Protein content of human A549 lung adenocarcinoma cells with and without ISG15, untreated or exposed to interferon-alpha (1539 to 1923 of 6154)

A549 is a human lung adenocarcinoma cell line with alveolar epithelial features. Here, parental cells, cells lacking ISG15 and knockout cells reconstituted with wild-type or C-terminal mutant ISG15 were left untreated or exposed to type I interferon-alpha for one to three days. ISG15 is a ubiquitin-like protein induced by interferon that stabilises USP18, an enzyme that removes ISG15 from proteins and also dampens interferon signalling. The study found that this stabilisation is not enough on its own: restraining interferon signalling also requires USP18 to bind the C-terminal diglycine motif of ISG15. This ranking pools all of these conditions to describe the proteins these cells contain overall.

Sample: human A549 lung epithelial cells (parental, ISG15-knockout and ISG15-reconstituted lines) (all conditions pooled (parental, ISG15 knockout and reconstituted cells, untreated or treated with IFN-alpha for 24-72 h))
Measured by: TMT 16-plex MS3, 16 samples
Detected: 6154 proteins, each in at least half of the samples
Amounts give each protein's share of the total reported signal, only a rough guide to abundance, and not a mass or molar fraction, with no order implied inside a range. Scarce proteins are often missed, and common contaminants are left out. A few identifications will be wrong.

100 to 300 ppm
symbol,protein
ABCB10,"ATP-binding cassette sub-family B member 10, mitochondrial"
ACADS,"Short-chain specific acyl-CoA dehydrogenase, mitochondrial"
ACO1,Cytoplasmic aconitate hydratase
ACSF2,"Medium-chain acyl-CoA ligase ACSF2, mitochondrial"
ADAM10,Disintegrin and metalloproteinase domain-containing protein 10
ADAM9,Disintegrin and metalloproteinase domain-containing protein 9
ADD1,Alpha-adducin
ADSL,Adenylosuccinate lyase
AFG2A,ATPase family gene 2 protein homolog A
AGR2,Anterior gradient protein 2 homolog
AGRN,Agrin
AKAP1,"A-kinase anchor protein 1, mitochondrial"
AKAP8,A-kinase anchor protein 8
ALDH1A3,Retinaldehyde dehydrogenase 3
ALDOB,Fructose-bisphosphate aldolase B
ANLN,Anillin
ANO6,Anoctamin-6
AP1M1,AP-1 complex subunit mu-1
APIP,Methylthioribulose-1-phosphate dehydratase
AQR,RNA helicase aquarius
ARFGEF1,Brefeldin A-inhibited guanine nucleotide-exchange protein 1
ARPC1B,Actin-related protein 2/3 complex subunit 1B
ARPC4,Actin-related protein 2/3 complex subunit 4
ASH2L,Set1/Ash2 histone methyltransferase complex subunit ASH2
ATP5MG,"ATP synthase F(0) complex subunit g, mitochondrial"
ATP5PF,"ATP synthase peripheral stalk subunit F6, mitochondrial"
ATP6V0D1,V-type proton ATPase subunit d 1
ATXN2,Ataxin-2
BAG2,BAG family molecular chaperone regulator 2
BAZ2A,Bromodomain adjacent to zinc finger domain protein 2A
BLVRA,Biliverdin reductase A
BPHL,Serine hydrolase BPHL
BYSL,Bystin
CAMK2G,Calcium/calmodulin-dependent protein kinase type II subunit gamma
CAP2,Adenylyl cyclase-associated protein 2
CAPZA1,F-actin-capping protein subunit alpha-1
CBX3,Chromobox protein homolog 3
CCDC137,Coiled-coil domain-containing protein 137
CCDC93,Coiled-coil domain-containing protein 93
CCPG1,Cell cycle progression protein 1
CD46,Membrane cofactor protein
CD9,CD9 antigen
CDC23,Cell division cycle protein 23 homolog
CDC27,Cell division cycle protein 27 homolog
CDC42,Cell division control protein 42 homolog
CEMIP2,Cell surface hyaluronidase CEMIP2
CENPF,Centromere protein F
CES1,Liver carboxylesterase 1
CHAMP1,Chromosome alignment-maintaining phosphoprotein 1
CHD1,Chromodomain-helicase-DNA-binding protein 1
CHD2,Chromodomain-helicase-DNA-binding protein 2
CIAPIN1,Anamorsin
CIP2A,Protein CIP2A
CIRBP,Cold-inducible RNA-binding protein
CISD2,CDGSH iron-sulfur domain-containing protein 2
CLASP2,CLIP-associating protein 2
CLPB,Mitochondrial disaggregase
CLTA,Clathrin light chain A
CLTB,Clathrin light chain B
CNBP,CCHC-type zinc finger nucleic acid binding protein
COG3,Conserved oligomeric Golgi complex subunit 3
COG7,Conserved oligomeric Golgi complex subunit 7
COPG2,Coatomer subunit gamma-2
COPS4,COP9 signalosome complex subunit 4
COPS5,COP9 signalosome complex subunit 5
COX5A,"Cytochrome c oxidase subunit 5A, mitochondrial"
COX7C,"Cytochrome c oxidase subunit 7C, mitochondrial"
CPOX,"Oxygen-dependent coproporphyrinogen-III oxidase, mitochondrial"
CPSF3,Cleavage and polyadenylation specificity factor subunit 3
CPSF7,Cleavage and polyadenylation specificity factor subunit 7
CRIP2,Cysteine-rich protein 2
CRTAP,Cartilage-associated protein
CTBP2,C-terminal-binding protein 2
CTCF,Transcriptional repressor CTCF
CTNNBL1,Beta-catenin-like protein 1
CTSA,Lysosomal protective protein
CUL3,Cullin-3
CUL5,Cullin-5
CYC1,"Cytochrome c1, heme protein, mitochondrial"
CYFIP1,Cytoplasmic FMR1-interacting protein 1
CYP24A1,"1,25-dihydroxyvitamin D(3) 24-hydroxylase, mitochondrial"
CYRIB,CYFIP-related Rac1 interactor B
DCTN3,Dynactin subunit 3
DDOST,Dolichyl-diphosphooligosaccharide--protein glycosyltransferase 48 kDa subunit
DDX56,Probable ATP-dependent RNA helicase DDX56
DENR,Density-regulated protein
DHRS7,Dehydrogenase/reductase SDR family member 7
DIABLO,Diablo IAP-binding mitochondrial protein
DIMT1,Dimethyladenosine transferase
DIP2B,Disco-interacting protein 2 homolog B
DLG1,Disks large homolog 1
DLG5,Disks large homolog 5
DNAJB12,DnaJ homolog subfamily B member 12
DOCK7,Dedicator of cytokinesis protein 7
DRG1,Developmentally-regulated GTP-binding protein 1
DYNC1I2,Cytoplasmic dynein 1 intermediate chain 2
EARS2,"Nondiscriminating glutamyl-tRNA synthetase EARS2, mitochondrial"
EDC4,Enhancer of mRNA-decapping protein 4
EHBP1L1,EH domain-binding protein 1-like protein 1
EHMT1,Histone-lysine N-methyltransferase EHMT1
EIF1AX,"Eukaryotic translation initiation factor 1A, X-chromosomal"
EIF2B1,Translation initiation factor eIF2B subunit alpha
EIF3K,Eukaryotic translation initiation factor 3 subunit K
EIF3M,Eukaryotic translation initiation factor 3 subunit M
ELOB,Elongin-B
ELOC,Elongin-C
EMD,Emerin
ENSA,Alpha-endosulfine
ERMP1,Endoplasmic reticulum metallopeptidase 1
ESYT2,Extended synaptotagmin-2
EXOC1,Exocyst complex component 1
EXOC5,Exocyst complex component 5
EXOSC8,Exosome complex component RRP43
FAM107B,Protein FAM107B
FANCI,Fanconi anemia group I protein
FAR1,Fatty acyl-CoA reductase 1
FHL2,Four and a half LIM domains protein 2
FKBP15,FK506-binding protein 15
FKBP8,Peptidyl-prolyl cis-trans isomerase FKBP8
FMNL1,Formin-like protein 1
FMNL2,Formin-like protein 2
FN3KRP,Ketosamine-3-kinase
FOXK1,Forkhead box protein K1
GAA,Lysosomal alpha-glucosidase
GAPVD1,GTPase-activating protein and VPS9 domain-containing protein 1
GCSH,"Glycine cleavage system H protein, mitochondrial"
GGH,Gamma-glutamyl hydrolase
GGT1,Glutathione hydrolase 1 proenzyme
GNL3L,Guanine nucleotide-binding protein-like 3-like protein
GNPAT,Dihydroxyacetone phosphate acyltransferase
GNS,N-acetylglucosamine-6-sulfatase
GOLGA1,Golgin subfamily A member 1
GORASP2,Golgi reassembly-stacking protein 2
GOT1,"Aspartate aminotransferase, cytoplasmic"
GPATCH4,G patch domain-containing protein 4
GPATCH8,G patch domain-containing protein 8
GRHPR,Glyoxylate reductase/hydroxypyruvate reductase
GRSF1,G-rich sequence factor 1
GTF3C3,General transcription factor 3C polypeptide 3
GTF3C4,General transcription factor 3C polypeptide 4
H2BC26,Histone H2B type 3-B
HAT1,Histone acetyltransferase type B catalytic subunit
HECTD1,E3 ubiquitin-protein ligase HECTD1
HELZ2,3'-5' exoribonuclease HELZ2
HERC6,Probable E3 ubiquitin-protein ligase HERC6
HEXIM1,Protein HEXIM1
HIBCH,"3-hydroxyisobutyryl-CoA hydrolase, mitochondrial"
HINT2,Adenosine 5'-monophosphoramidase HINT2
HLTF,Helicase-like transcription factor
HM13,Signal peptide peptidase
HNRNPA0,Heterogeneous nuclear ribonucleoprotein A0
HNRNPLL,Heterogeneous nuclear ribonucleoprotein L-like
HOOK3,Protein Hook homolog 3
HPGD,15-hydroxyprostaglandin dehydrogenase [NAD(+)]
HPRT1,Hypoxanthine-guanine phosphoribosyltransferase
IFI35,Interferon-induced 35 kDa protein
ISG20,Interferon-stimulated gene 20 kDa protein
ITPRID2,Protein ITPRID2
JPT1,Jupiter microtubule associated homolog 1
JPT2,Jupiter microtubule associated homolog 2
KIF13B,Kinesin-like protein KIF13B
KIF2A,Kinesin-like protein KIF2A
KNOP1,Lysine-rich nucleolar protein 1
KPNA1,Importin subunit alpha-5
KPNA3,Importin subunit alpha-4
LAMA5,Laminin subunit alpha-5
LAMC1,Laminin subunit gamma-1
LARP4B,La-related protein 4B
LAS1L,Ribosomal biogenesis protein LAS1L
LBR,Delta(14)-sterol reductase LBR
LIN7C,Protein lin-7 homolog C
LMAN2,Vesicular integral-membrane protein VIP36
LMCD1,LIM and cysteine-rich domains protein 1
LPP,Lipoma-preferred partner
MAD1L1,Mitotic spindle assembly checkpoint protein MAD1
MAN2A1,Alpha-mannosidase 2
MAP2K2,Dual specificity mitogen-activated protein kinase kinase 2
MBNL1,Muscleblind-like protein 1
MCU,"Calcium uniporter protein, mitochondrial"
MDN1,Midasin
MED1,Mediator of RNA polymerase II transcription subunit 1
MED12,Mediator of RNA polymerase II transcription subunit 12
MELTF,Melanotransferrin
MET,Hepatocyte growth factor receptor
MGA,MAX gene-associated protein
MGST1,Microsomal glutathione S-transferase 1
MIPEP,Mitochondrial intermediate peptidase
MLH1,DNA mismatch repair protein Mlh1
MON2,Protein MON2 homolog
MPHOSPH10,U3 small nucleolar ribonucleoprotein protein MPP10
MRPL1,Large ribosomal subunit protein uL1m
MRPL15,Large ribosomal subunit protein uL15m
MRPL3,Large ribosomal subunit protein uL3m
MRPL44,Large ribosomal subunit protein mL44
MRPL49,Large ribosomal subunit protein mL49
MRPS15,Small ribosomal subunit protein uS15m
MRPS27,Small ribosomal subunit protein mS27
MRPS31,Small ribosomal subunit protein mS31
MTA1,Metastasis-associated protein MTA1
MTCH2,Mitochondrial carrier homolog 2
MTCL1,Microtubule cross-linking factor 1
MTOR,Serine/threonine-protein kinase mTOR
MTX2,Metaxin-2
MYLK,"Myosin light chain kinase, smooth muscle"
MYO15B,Unconventional myosin-XVB
NAA25,"N-alpha-acetyltransferase 25, NatB auxiliary subunit"
NAA50,N-alpha-acetyltransferase 50
NAXE,NAD(P)H-hydrate epimerase
NCAPG,Condensin complex subunit 3
NCEH1,Neutral cholesterol ester hydrolase 1
NCLN,BOS complex subunit NCLN
NDUFA2,NADH dehydrogenase [ubiquinone] 1 alpha subcomplex subunit 2
NDUFA4,Cytochrome c oxidase subunit NDUFA4
NDUFA6,NADH dehydrogenase [ubiquinone] 1 alpha subcomplex subunit 6
NDUFAF2,NADH dehydrogenase [ubiquinone] 1 alpha subcomplex assembly factor 2
NDUFAF7,"Protein arginine methyltransferase NDUFAF7, mitochondrial"
NDUFB11,"NADH dehydrogenase [ubiquinone] 1 beta subcomplex subunit 11, mitochondrial"
NDUFS4,"NADH dehydrogenase [ubiquinone] iron-sulfur protein 4, mitochondrial"
NDUFS7,"NADH dehydrogenase [ubiquinone] iron-sulfur protein 7, mitochondrial"
NEMF,Ribosome quality control complex subunit NEMF
NENF,Neudesin
NFKB2,Nuclear factor NF-kappa-B p100 subunit
NHERF1,Na(+)/H(+) exchange regulatory cofactor NHE-RF1
NHERF2,Na(+)/H(+) exchange regulatory cofactor NHE-RF2
NLRP2,"NACHT, LRR and PYD domains-containing protein 2"
NNMT,Nicotinamide N-methyltransferase
NOL6,Nucleolar protein 6
NR3C1,Glucocorticoid receptor
NSA2,Ribosome biogenesis protein NSA2 homolog
NT5C2,Cytosolic purine 5'-nucleotidase
NUP35,Nucleoporin NUP35
NUP88,Nuclear pore complex protein Nup88
OASL,2'-5'-oligoadenylate synthase-like protein
OCIAD2,OCIA domain-containing protein 2
OCRL,Inositol polyphosphate 5-phosphatase OCRL
OS9,Protein OS-9
PACS1,Phosphofurin acidic cluster sorting protein 1
PAK1IP1,p21-activated protein kinase-interacting protein 1
PARD3,Partitioning defective 3 homolog
PBRM1,Protein polybromo-1
PCK2,"Phosphoenolpyruvate carboxykinase [GTP], mitochondrial"
PCMT1,Protein-L-isoaspartate(D-aspartate) O-methyltransferase
PCNP,PEST proteolytic signal-containing nuclear protein
PDXDC1,Pyridoxal-dependent decarboxylase domain-containing protein 1
PFDN6,Prefoldin subunit 6
PFKL,"ATP-dependent 6-phosphofructokinase, liver type"
PFKM,"ATP-dependent 6-phosphofructokinase, muscle type"
PFN2,Profilin-2
PGRMC1,Membrane-associated progesterone receptor component 1
PGRMC2,Membrane-associated progesterone receptor component 2
PHF14,PHD finger protein 14
PHF5A,PHD finger-like domain-containing protein 5A
PIK3C2A,Phosphatidylinositol 4-phosphate 3-kinase C2 domain-containing subunit alpha
PKN2,Serine/threonine-protein kinase N2
PLAA,Phospholipase A-2-activating protein
PLIN2,Perilipin-2
PLOD3,Multifunctional procollagen lysine hydroxylase and glycosyltransferase LH3
PMPCA,Mitochondrial-processing peptidase subunit alpha
POLR1E,DNA-directed RNA polymerase I subunit RPA49
PPIE,Peptidyl-prolyl cis-trans isomerase E
PPP1CC,Serine/threonine-protein phosphatase PP1-gamma catalytic subunit
PPP1R9A,Neurabin-1
PPP6C,Serine/threonine-protein phosphatase 6 catalytic subunit
PRKAA1,5'-AMP-activated protein kinase catalytic subunit alpha-1
PRMT5,Protein arginine N-methyltransferase 5
PRPS2,Ribose-phosphate pyrophosphokinase 2
PSMB1,Proteasome subunit beta type-1
PSMB3,Proteasome subunit beta type-3
PSMB8,Proteasome subunit beta type-8
PSMD7,26S proteasome non-ATPase regulatory subunit 7
PTMS,Parathymosin
PTPN23,Tyrosine-protein phosphatase non-receptor type 23
PTPRJ,Receptor-type tyrosine-protein phosphatase eta
PUM1,Pumilio homolog 1
PUS1,Pseudouridylate synthase 1 homolog
PUS7,Pseudouridylate synthase 7 homolog
QSOX2,Sulfhydryl oxidase 2
RAB13,Ras-related protein Rab-13
RAB18,Ras-related protein Rab-18
RAB27B,Ras-related protein Rab-27B
RAB35,Ras-related protein Rab-35
RAB3GAP1,Rab3 GTPase-activating protein catalytic subunit
RAB6A,Ras-related protein Rab-6A
RANBP1,Ran-specific GTPase-activating protein
RBBP4,Histone-binding protein RBBP4
RBM22,Pre-mRNA-splicing factor RBM22
RBM3,RNA-binding protein 3
RBM47,RNA-binding protein 47
RCL1,RNA 3'-terminal phosphate cyclase-like protein
RDH14,Retinol dehydrogenase 14
RHOA,Transforming protein RhoA
RHOC,Rho-related GTP-binding protein RhoC
RHOG,Rho-related GTP-binding protein RhoG
RNASEH2A,Ribonuclease H2 subunit A
RPL37A,Large ribosomal subunit protein eL43
RPS15,Small ribosomal subunit protein uS19
RPS25,Small ribosomal subunit protein eS25
RPS29,Small ribosomal subunit protein uS14
RPS6KA5,Ribosomal protein S6 kinase alpha-5
RRP8,Ribosomal RNA-processing protein 8
RRP9,U3 small nucleolar RNA-interacting protein 2
RTF1,RNA polymerase-associated protein RTF1 homolog
RTN3,Reticulon-3
S100A10,Protein S100-A10
S100A13,Protein S100-A13
SACM1L,Phosphatidylinositol-3-phosphatase SAC1
SAMD9,Sterile alpha motif domain-containing protein 9
SAP18,Histone deacetylase complex subunit SAP18
SARS1,"Serine--tRNA ligase, cytoplasmic"
SCAF11,Protein SCAF11
SCAF4,SR-related and CTD-associated factor 4
SCARB1,Scavenger receptor class B member 1
SCRN1,Secernin-1
SEC61A1,Protein transport protein Sec61 subunit alpha isoform 1
SEH1L,Nucleoporin SEH1
SEL1L,Protein sel-1 homolog 1
SERPINB9,Serpin B9
SF3B6,Splicing factor 3B subunit 6
SLC25A11,Mitochondrial 2-oxoglutarate/malate carrier protein
SMARCC1,SWI/SNF complex subunit SMARCC1
SMC5,Structural maintenance of chromosomes protein 5
SMG1,Serine/threonine-protein kinase SMG1
SMPD4,Sphingomyelin phosphodiesterase 4
SNRPA1,U2 small nuclear ribonucleoprotein A'
SNRPD3,Small nuclear ribonucleoprotein Sm D3
SNRPGP15,Putative small nuclear ribonucleoprotein G-like protein 15
SNTB2,Beta-2-syntrophin
SNU13,NHP2-like protein 1
SOD2,"Superoxide dismutase [Mn], mitochondrial"
SORD,Sorbitol dehydrogenase
SPCS2,Signal peptidase complex subunit 2
SPECC1L,Cytospin-A
SPR,Sepiapterin reductase
SRSF5,Serine/arginine-rich splicing factor 5
SRSF6,Serine/arginine-rich splicing factor 6
SRSF7,Serine/arginine-rich splicing factor 7
STT3A,Dolichyl-diphosphooligosaccharide--protein glycosyltransferase subunit STT3A
SURF6,Surfeit locus protein 6
TAP1,Antigen peptide transporter 1
TAP2,Antigen peptide transporter 2
TARS2,"Threonine--tRNA ligase, mitochondrial"
TATDN1,Deoxyribonuclease TATDN1
TERF2IP,Telomeric repeat-binding factor 2-interacting protein 1
TEX10,Testis-expressed protein 10
THOC5,THO complex subunit 5
TIMM10,Mitochondrial import inner membrane translocase subunit Tim10
TMED4,Transmembrane emp24 domain-containing protein 4
TMED9,Transmembrane emp24 domain-containing protein 9
TMX1,Thioredoxin-related transmembrane protein 1
TPX2,Targeting protein for Xklp2
TRA2B,Transformer-2 protein homolog beta
TRIM21,E3 ubiquitin-protein ligase TRIM21
TRIM47,E3 ubiquitin-protein ligase TRIM47
TRNT1,"CCA tRNA nucleotidyltransferase 1, mitochondrial"
TSN,Translin
TSNAX,Translin-associated protein X
TSR1,Pre-rRNA-processing protein TSR1 homolog
TUBB,Tubulin beta chain
TUBB6,Tubulin beta-6 chain
TXNDC17,Thioredoxin domain-containing protein 17
TYMP,Thymidine phosphorylase
UBE2V1,Ubiquitin-conjugating enzyme E2 variant 1
UBXN4,UBX domain-containing protein 4
URB1,Nucleolar pre-ribosomal-associated protein 1
UTP4,U3 small nucleolar RNA-associated protein 4 homolog
VAPB,Vesicle-associated membrane protein-associated protein B/C
VPS4B,Vacuolar protein sorting-associated protein 4B
WASH2P,WAS protein family homolog 2
WASHC4,WASH complex subunit 4
WASHC5,WASH complex subunit 5
WDR11,WD repeat-containing protein 11
WDR12,Ribosome biogenesis protein WDR12
WDR33,pre-mRNA 3' end processing protein WDR33
WDR36,WD repeat-containing protein 36
WDR75,WD repeat-containing protein 75
WTAP,Pre-mRNA-splicing regulator WTAP
XRCC1,DNA repair protein XRCC1
YBX3,Y-box-binding protein 3
YTHDC1,YTH domain-containing protein 1
YTHDF3,YTH domain-containing family protein 3
ZC3HC1,Zinc finger C3HC-type protein 1
ZCCHC8,Zinc finger CCHC domain-containing protein 8
ZMYND8,MYND-type zinc finger-containing chromatin reader ZMYND8
ZNF326,DBIRD complex subunit ZNF326
ZW10,Centromere/kinetochore protein zw10 homolog